Title: 5alpha-Pregnane-3beta,20alpha-diol disulfate

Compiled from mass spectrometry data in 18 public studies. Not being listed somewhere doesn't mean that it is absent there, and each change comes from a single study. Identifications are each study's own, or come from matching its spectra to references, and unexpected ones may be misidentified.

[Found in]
- blood plasma (Homo sapiens) [11 studies]
- blood serum (Homo sapiens) [4 studies]
- urine (Homo sapiens) [3 studies]
- blood serum (Homo sapiens with Plasmodium falciparum) [1 study]
- liver (Homo sapiens) [1 study]
- feces (Homo sapiens) [1 study]
- cecal contents (Mus musculus) [1 study]
- colon contents (Mus musculus) [1 study]
- feces (microbial community with Homo sapiens) [1 study]

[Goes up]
- Plasmodium falciparum malaria vs before infection [serum of children]: 1.8x (n=99)
- amoxicillin vs vehicle [luminal contents of the distal small intestine of C57BL/6 mice]: 5.9x (n=6)
- amoxicillin vs vehicle [luminal contents of the mid small intestine of C57BL/6 mice]: 6.1x (n=6)